Toxoplasma gondii TGGT1_227810 – Rhoptry kinase family protein ROP11 (Incomplete catalytic triad)

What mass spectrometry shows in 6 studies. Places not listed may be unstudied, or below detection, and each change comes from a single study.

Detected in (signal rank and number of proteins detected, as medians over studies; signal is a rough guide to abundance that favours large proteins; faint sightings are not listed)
* tachyzoites; no. 320 of 4400 (3 studies, 250 to 370)
* cultured cells; no. 280 of 2600 (1 study)

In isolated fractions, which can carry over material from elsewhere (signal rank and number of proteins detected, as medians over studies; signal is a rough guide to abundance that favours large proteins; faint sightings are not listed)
* tachyzoites, cytoskeleton; no. 180 of 980 (1 study)

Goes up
* Toxoplasma gondii infection vs uninfected, in cultured human cells: quantified only in infected (n=6)